**rpsK (Small ribosomal subunit protein uS11), Akkermansia muciniphila**

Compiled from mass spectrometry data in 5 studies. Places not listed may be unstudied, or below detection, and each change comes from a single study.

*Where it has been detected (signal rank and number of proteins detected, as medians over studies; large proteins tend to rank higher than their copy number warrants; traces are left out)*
- cultured cells	rank 280 of 1400 (3 studies, 37 to 400)
- feces (Mus musculus with Bacteroides caecimuris with Akkermansia muciniphila)	rank 1600 of 3900 (1 study)

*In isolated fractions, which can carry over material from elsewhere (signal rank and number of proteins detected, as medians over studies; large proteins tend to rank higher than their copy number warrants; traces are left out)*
- cultured cells, extracellular vesicles	rank 34 of 1200 (1 study)
- cultured cells, EV-free supernatant	rank 220 of 1000 (1 study)

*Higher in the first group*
- feces of gnotobiotic mice colonized with Bacteroides caecimuris; added Akkermansia muciniphila vs Bacteroides caecimuris alone, in control mice: quantified only in wild type, +Akkermansia (n=6)
- feces of gnotobiotic mice colonized with Bacteroides caecimuris; added Akkermansia muciniphila vs Bacteroides caecimuris alone, in Hsp60-deleted mice: quantified only in Hsp60 deletion, +Akkermansia (n=6)

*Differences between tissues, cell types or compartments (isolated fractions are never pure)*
- secreted fractions of Akkermansia muciniphila culture medium; extracellular vesicles vs EV-free supernatant: 1.9x higher (n=3)